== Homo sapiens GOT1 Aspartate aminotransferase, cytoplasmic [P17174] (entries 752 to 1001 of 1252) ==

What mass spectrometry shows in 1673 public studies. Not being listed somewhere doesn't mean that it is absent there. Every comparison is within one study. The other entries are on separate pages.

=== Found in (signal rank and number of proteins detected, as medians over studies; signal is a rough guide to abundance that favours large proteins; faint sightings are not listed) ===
- PeTa cells: rank 1100 of 3700 (1 study)
- OCI-Ly1 cells: rank 1700 of 7900 (1 study)
- OCI-AML5 cells: rank 1400 of 5900 (1 study)
- OV231 cells: rank 1600 of 7200 (1 study)
- placenta: rank 730 of 1500 (2 studies, 580 to 880)
- sonicate fluid: rank 810 of 1900 (2 studies, 460 to 1200)
- EA.hy926 cells: rank 1700 of 7900 (2 studies, 810 to 2500)
- HMEC-1 cells: rank 1100 of 3300 (1 study)
- temporal artery: rank 1200 of 4200 (1 study)
- RCC4 cells: rank 1500 of 6300 (1 study)
- P12-ICHIKAWA cells: rank 1100 of 3300 (1 study)
- pancreatic tumor epithelium: rank 1100 of 3200 (1 study)
- telencephalic organoids: rank 1500 of 5900 (1 study)
- AML blasts: rank 1500 of 5800 (2 studies, 960 to 2000)
- dermal interstitial fluid: rank 690 of 1300 (1 study)
- pancreatic stroma: rank 860 of 2000 (1 study)
- KBM-7 cells: rank 1700 of 7500 (1 study)
- macrophages: rank 1200 of 3600 (2 studies, 610 to 1700)
- sural nerve: rank 590 of 920 (1 study)
- memory T cells: rank 1400 of 5500 (1 study)
- bile duct: rank 1000 of 2800 (2 studies, 570 to 1500)
- mature monocyte-derived dendritic cells (Homo sapiens with human herpesvirus 1): rank 1200 of 3800 (1 study)
- SK-N-SH cells: rank 1100 of 3300 (1 study)
- ileal surface epithelium: rank 640 of 1100 (1 study)
- PEO1 cells: rank 1600 of 6300 (1 study)
- breast cell lines: rank 960 of 2300 (1 study)
- occipital artery: rank 1300 of 4200 (1 study)
- Mono-Mac-6 cells: rank 1500 of 6000 (1 study)
- epidermis: rank 900 of 2100 (4 studies, 340 to 1300)
- ML-2 cells: rank 1500 of 5800 (1 study)
- NALM-6 cells: rank 1800 of 8100 (1 study)
- hTERT-BJ-5ta fibroblasts: rank 960 of 2300 (1 study)
- dermis: rank 1000 of 2500 (2 studies, 580 to 1400)
- OMM2.3 cells: rank 1100 of 3300 (1 study)
- hepatic stellate cells: rank 1600 of 6400 (1 study)
- SF188 cells: rank 1100 of 2800 (1 study)
- MM6 cells: rank 1600 of 5900 (1 study)
- nasal mucosa: rank 1300 of 4000 (1 study)
- IMR-32 cells: rank 1100 of 3200 (1 study)
- WaGa cells (Homo sapiens with Merkel cell polyomavirus): rank 1300 of 4200 (1 study)
- H1944 cells: rank 1000 of 2700 (1 study)
- 3D bone model: rank 1200 of 3300 (1 study)
- hCMEC/D3 cells: rank 1500 of 5500 (2 studies, 1400 to 1600)
- MO3.13 cells: rank 910 of 2000 (3 studies, 640 to 1300)
- TEX cells: rank 1700 of 6800 (1 study)
- mature scar: rank 780 of 1400 (1 study)
- bone marrow leukemic blasts: rank 960 of 2200 (1 study)
- WI-38 cells: rank 1000 of 2500 (1 study)
- EBC-1 cells: rank 1500 of 5000 (2 studies, 1400 to 1500)
- breast lobules: rank 630 of 900 (1 study)
- chronic lymphocytic leukemia cells: rank 1300 of 3800 (3 studies, 680 to 1600)
- THP-1 cells: rank 1600 of 5500 (14 studies, middle half 1200 to 2000)
- BT-20 cells: rank 1600 of 6000 (2 studies, 710 to 2600)
- meningioma: rank 850 of 1600 (2 studies, 650 to 1000)
- 1BR3-hTERT cells: rank 1800 of 7400 (1 study)
- ALL-SIL cells: rank 1200 of 3300 (1 study)
- HD-MB03 cells: rank 1400 of 4300 (2 studies, 1200 to 1600)
- monocyte-derived macrophages: rank 1400 of 4300 (9 studies, middle half 850 to 2000)
- amniotic fluid: rank 900 of 1700 (2 studies, 770 to 1000)
- peripheral blood leukocytes: rank 1400 of 4100 (1 study)
- embryo: rank 750 of 1200 (1 study)
- KYSE-270 cells: rank 2000 of 8300 (1 study)
- iPSC-derived astrocytes: rank 1800 of 6800 (4 studies, 690 to 2800)
- NP/inner annulus fibrosus: rank 690 of 990 (1 study)
- A549 cells (Homo sapiens with Human adenovirus C serotype 5): rank 1600 of 5600 (1 study)
- pleura: rank 1700 of 5500 (1 study)
- valve interstitial cells: rank 1900 of 7600 (1 study)
- tumor: rank 1800 of 6200 (1 study)
- HCC827 cells: rank 1500 of 4500 (2 studies, 550 to 2500)
- LGG275 astrocytoma cells: rank 1600 of 5300 (1 study)
- peripheral blood leukemia cells: rank 1700 of 5600 (3 studies, 1400 to 1900)
- NLF cells: rank 1400 of 3600 (1 study)
- iPSC-derived cardioids: rank 1500 of 4600 (1 study)
- tonsil: rank 1400 of 3600 (2 studies, 480 to 2300)
- pancreatic tumor stroma: rank 1000 of 1900 (1 study)
- lung alveoli: rank 940 of 1700 (1 study)
- mural thrombus: rank 960 of 1700 (1 study)
- AGS cells: rank 1700 of 5300 (3 studies, 750 to 1800)
- placenta barrier model: rank 1900 of 7000 (1 study)
- epidermal keratinocytes: rank 1300 of 2900 (3 studies, 910 to 1600)
- ME-1 cells: rank 1800 of 5800 (1 study)
- CuFi-5 cells: rank 1400 of 3700 (1 study)
- U937 cells: rank 1700 of 5400 (6 studies, 550 to 3100)
- skin mast cells: rank 1300 of 2900 (1 study)
- MUTZ-3 cells: rank 1600 of 4200 (1 study)
- peripheral blood AML blasts: rank 1800 of 5500 (1 study)
- iPSC-derived neural stem cells (Homo sapiens with Zika virus): rank 960 of 1500 (1 study)
- umbilical cord blood: rank 1200 of 2200 (1 study)
- mature monocyte-derived dendritic cells (Homo sapiens with human herpesvirus 2): rank 1500 of 3800 (1 study)
- intermediate monocytes: rank 1600 of 4100 (1 study)
- aortic valve: rank 1600 of 3800 (1 study)
- infrarenal aorta: rank 1200 of 2300 (1 study)
- acute myeloid leukemia cells: rank 1700 of 4300 (1 study)
- EOL-1 cells: rank 2000 of 5900 (1 study)
- HFF cells infected with parasites (Toxoplasma gondii with Homo sapiens): rank 1600 of 4000 (1 study)
- adipose tissue mast cells: rank 1400 of 3000 (1 study)
- B cells: rank 1400 of 2900 (3 studies, 1000 to 2600)
- adipose-derived stem cells: rank 1400 of 3100 (1 study)
- subcutaneous adipose tissue: rank 1500 of 3100 (4 studies, 500 to 1600)
- circulating osteoprogenitor cells: rank 1400 of 2900 (1 study)
- myotubes: rank 1300 of 2500 (3 studies, 580 to 1500)
- SEM cells: rank 2400 of 8100 (1 study)
- AML cells: rank 2000 of 5800 (4 studies, 950 to 3200)
- cortical plate: rank 1400 of 2600 (1 study)
- JJN-3 cells: rank 2500 of 8400 (1 study)
- induced hepatocytes: rank 2100 of 5900 (1 study)
- craniopharyngioma: rank 1700 of 3600 (1 study)
- lymph node: rank 1300 of 2000 (1 study)
- THP-1 macrophages: rank 2000 of 5200 (6 studies, 1100 to 3200)
- monocytes: rank 1500 of 3000 (3 studies, 1300 to 1900)
- MV4-11 cells: rank 2400 of 6700 (5 studies, 1000 to 3100)
- proximal tubular epithelial cells: rank 2300 of 6400 (1 study)
- THP-1 macrophages (Homo sapiens with Vaccinia virus): rank 2500 of 7200 (1 study)
- CD34+ bone marrow cells: rank 1900 of 4100 (1 study)
- 451Lu cells: rank 1900 of 4000 (1 study)
- astrocytes (Homo sapiens with Severe acute respiratory syndrome coronavirus 2): rank 2200 of 5600 (1 study)
- HSMM-C3 cells: rank 1900 of 4100 (1 study)
- carotid atherosclerotic plaque: rank 2000 of 4400 (1 study)
- astrocytes (Homo sapiens with Human immunodeficiency virus 1 with Severe acute respiratory syndrome coronavirus 2): rank 2300 of 5600 (1 study)
- ReN-derived astrocytes: rank 1500 of 2300 (1 study)
- myospheres: rank 1600 of 2500 (1 study)
- diffuse intrinsic pontine glioma cells: rank 1700 of 2600 (1 study)
- SK-OV-3 cells: rank 2100 of 3900 (5 studies, 480 to 2500)
- fibroblasts (Homo sapiens with Human betaherpesvirus 5): rank 2800 of 6900 (1 study)
- THP-1 cells (Homo sapiens with Semliki Forest virus): rank 2600 of 4900 (1 study)
- PL-21 cells: rank 2900 of 5700 (1 study)
- intracellular in epithelial cells (Pseudomonas aeruginosa with Homo sapiens): rank 2600 of 4200 (1 study)
- tumor-associated macrophages: rank 3100 of 4700 (2 studies, 1600 to 4600)
- K029A cells: rank 3900 of 6600 (1 study)
- TIG-3 cells: rank 4300 of 6700 (1 study)

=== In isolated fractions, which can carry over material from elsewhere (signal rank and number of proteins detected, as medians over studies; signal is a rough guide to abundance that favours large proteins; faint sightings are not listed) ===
- hippocampus, lysis buffer extract: rank 44 of 4300 (1 study)
- retina, lysis buffer extract: rank 50 of 4400 (1 study)
- LS1034 cells, culture medium: rank 69 of 5700 (1 study)
- Brodmann area 39 cortex, sarkosyl-insoluble fraction: rank 41 of 1200 (1 study)
- cingulate gyrus, sarkosyl-insoluble fraction: rank 40 of 1100 (1 study)
- PC-3 cells, extracellular vesicles: rank 73 of 3600 (1 study)
- retina, RIPA buffer extract: rank 87 of 4600 (1 study)
- brain, total lysate: rank 43 of 1100 (1 study)
- hippocampus, RIPA buffer extract: rank 89 of 4200 (1 study)
- white matter, extracellular vesicles: rank 84 of 3500 (1 study)
- frontal cortex, aggregate-depleted supernatant: rank 58 of 1500 (1 study)
- angular gyrus, Sarkosyl-soluble fraction: rank 97 of 4000 (1 study)
- JEG-3 cells, extracellular vesicles (Homo sapiens with Zika virus): rank 64 of 1600 (1 study)
- frontal cortex, high-speed pellet: rank 53 of 1100 (1 study)
- prefrontal cortex, large extracellular vesicles: rank 53 of 1100 (1 study)
- LoVo cells, culture medium: rank 86 of 2100 (1 study)
- pancreatic ductal adenocarcinoma cells, secretome: rank 100 of 3100 (1 study)
- Huh7 cells, culture medium: rank 73 of 1400 (1 study)
- HCT116 cells, culture medium: rank 98 of 2400 (2 studies, 86 to 110)
- liver, S9 fraction: rank 59 of 850 (1 study)
- blood, depleted of abundant proteins: rank 58 of 710 (1 study)
- brain, extracellular vesicles: rank 110 of 2400 (2 studies)
- KM12L4a cells, culture medium: rank 120 of 2700 (1 study)
- angular gyrus, sarkosyl-insoluble fraction: rank 190 of 7500 (1 study)
- MHCC97L cells, culture medium: rank 80 of 1100 (1 study)
- HaCaT cells, culture medium: rank 74 of 890 (2 studies, 68 to 80)
- MIA PaCa-2 cells, soluble fraction: rank 110 of 2000 (1 study)
- spinal cord, synaptoneurosomes: rank 190 of 5500 (1 study)
- HepaRG cells, culture medium: rank 69 of 640 (1 study)
- substantia nigra, neuromelanin granules: rank 120 of 1800 (1 study)
- colorectal cancer cell lines, culture medium: rank 180 of 4100 (1 study)
- lung cancer cell lines, culture medium: rank 190 of 4100 (1 study)
- A431 cells, culture medium: rank 100 of 1100 (1 study)
- primary hepatocytes, culture medium: rank 93 of 870 (1 study)
- SW480 cells, culture medium: rank 190 of 3700 (2 studies, 140 to 240)
- JEG-3 cells, extracellular vesicles: rank 130 of 1600 (1 study)
- RKO cells, culture medium: rank 160 of 2200 (1 study)
- cerebral cortex, synaptoneurosomes: rank 240 of 5400 (1 study)
- HCT116 cells, cytoplasm: rank 190 of 3000 (2 studies, 180 to 210)
- HepG2 cells, culture medium: rank 120 of 1100 (1 study)
- HPDE H6c7 cells, culture medium: rank 81 of 510 (1 study)
- iPSC-derived motor neurons, synaptosomes: rank 210 of 3300 (1 study)
- liver, mitochondria: rank 85 of 520 (1 study)
- substantia nigra pars compacta, neuromelanin granules: rank 130 of 1200 (1 study)
- MDA-MB-231 cells, cytosol: rank 240 of 4200 (1 study)
- BxPC-3 cells, culture medium: rank 200 of 2600 (1 study)
- MDA-MB-468 cells, culture medium: rank 190 of 2400 (1 study)
- MDA-MB-231 cells, culture medium: rank 200 of 2700 (3 studies, 96 to 270)
- HCC4018 cells, culture medium: rank 150 of 1500 (1 study)
- glioblastoma cells, culture medium: rank 190 of 2300 (2 studies, 83 to 300)
- endometrial stromal cells, culture medium: rank 100 of 620 (1 study)
- Caco-2 cells, culture medium: rank 190 of 2100 (2 studies, 170 to 210)
- liver, RIPA-soluble fraction: rank 200 of 2200 (1 study)
- DiFi cells, supermeres: rank 140 of 1100 (2 studies, 92 to 180)
- stomach, ultrafiltrate below 10 kDa: rank 170 of 1700 (1 study)
- fibroblasts, cytosol (Homo sapiens with Murine respirovirus): rank 340 of 5900 (1 study)
- HPDE cells, culture medium: rank 200 of 2000 (1 study)
- gastric mucus, mucus: rank 140 of 970 (1 study)
- cancer-associated fibroblasts, culture medium: rank 300 of 4100 (1 study)
- pancreatic cancer cell lines, culture medium: rank 250 of 2900 (2 studies, 220 to 290)
- LN-308 cells, culture medium: rank 150 of 1100 (1 study)
- induced pluripotent stem cells, culture medium: rank 190 of 1600 (1 study)
- IMR-90 cells, soluble fraction: rank 400 of 7100 (1 study)
- fibroblasts, cytosol: rank 380 of 6100 (1 study)
- brain, sarkosyl-insoluble fraction: rank 240 of 2500 (1 study)
- PANC-1 cells, culture medium: rank 230 of 2200 (2 studies)
- MDA-MB-231 cells, sheddome supernatant: rank 240 of 2100 (1 study)
- NCI-H2081 cells, culture medium: rank 200 of 1400 (1 study)
- MIA PaCa-2 cells, culture medium: rank 270 of 2500 (3 studies, 230 to 300)
- HEK293 cells, cytosol: rank 310 of 3500 (1 study)
- MCF-7 cells, extracellular vesicles: rank 180 of 1200 (2 studies, 98 to 270)
- mesenchymal stromal cells, extracellular vesicles: rank 250 of 2200 (1 study)
- myotubes, culture medium: rank 270 of 2500 (1 study)
- prefrontal cortex, small extracellular vesicles: rank 130 of 510 (1 study)
- Capan-2 cells, culture medium: rank 130 of 560 (1 study)
- bone marrow mesenchymal stromal cells, culture medium: rank 250 of 1900 (1 study)
- HEK293 cells, culture medium: rank 250 of 1900 (2 studies, 140 to 350)
- MDA-MB-231 cells, extracellular vesicles: rank 200 of 1200 (3 studies, 110 to 600)
- pancreatic cancer stem cells, culture medium: rank 220 of 1400 (1 study)
- MCF7 cells, cytosol: rank 170 of 810 (1 study)
- caudate nucleus, extracellular vesicles: rank 170 of 840 (1 study)
- liver, microsomes: rank 370 of 3800 (1 study)
- HEK293 cells, soluble fraction: rank 390 of 4300 (1 study)
- K562 cells, NP-40-soluble fraction: rank 440 of 5400 (1 study)
- H522 cells, culture medium: rank 210 of 1300 (1 study)
- brain white matter, myelin: rank 400 of 4600 (1 study)
- liver, low-speed pellet: rank 360 of 3600 (1 study)
- A549 cells, culture medium: rank 330 of 2900 (2 studies, 280 to 370)
- neuroblastoma tumoroids, culture medium: rank 220 of 1200 (1 study)
- 1411H cells, culture medium: rank 200 of 990 (1 study)
- breast cancer cell lines, culture medium: rank 240 of 1500 (1 study)
- frontal cortex, sarkosyl-insoluble fraction: rank 240 of 1400 (2 studies, 190 to 300)
- COLO 205 cells, culture medium: rank 310 of 2200 (1 study)
- HNSCC cell lines, culture medium: rank 360 of 3000 (1 study)
- spinal microtissues, culture medium: rank 190 of 830 (1 study)
- middle frontal gyrus, membranes: rank 270 of 1700 (1 study)
- hTERT-RPE1 cells, culture medium: rank 160 of 540 (1 study)
- C-33 A cells, cytoplasm: rank 330 of 2300 (1 study)
- urine, extracellular vesicles: rank 290 of 1700 (7 studies, 210 to 500)
- HT-29 cells, culture medium: rank 330 of 2200 (1 study)
- bronchial epithelial cells, mucus: rank 440 of 4000 (1 study)
- nasal epithelial cells, mucus: rank 450 of 4000 (1 study)
- prefrontal cortex, extracellular vesicles: rank 210 of 820 (1 study)
- spinal cord, insoluble fraction: rank 190 of 690 (1 study)
- substantia nigra, synaptosomes: rank 240 of 1100 (1 study)
- pancreatic cancer cells, culture medium: rank 280 of 1300 (1 study)
- Huh7 cells, cytoplasm: rank 580 of 5700 (1 study)
- H1703 cells, culture medium: rank 250 of 1100 (1 study)
- BEAS-2B cells, cytoplasm: rank 470 of 3800 (1 study)
- AsPC-1 cells, culture medium: rank 280 of 1300 (1 study)
- dental pulp stem cells, culture medium: rank 370 of 2300 (1 study)
- HEK293F cells, cytosol: rank 420 of 2900 (1 study)
- cerebrospinal fluid, extracellular vesicles: rank 280 of 1300 (1 study)
- HUVEC, culture medium: rank 440 of 3100 (1 study)
- Man-13 embryonic stem cells, culture medium: rank 380 of 2300 (1 study)
- keratinocytes, culture medium: rank 300 of 1400 (2 studies, 280 to 320)
- bronchoalveolar lavage fluid, depleted of abundant proteins: rank 280 of 1200 (2 studies, 91 to 460)
- DOK cells, migrasomes: rank 380 of 2300 (1 study)
- SW480 cells, extracellular vesicles: rank 330 of 1600 (2 studies, 310 to 340)
- cerebrospinal fluid, depleted of abundant proteins: rank 220 of 750 (3 studies, 75 to 240)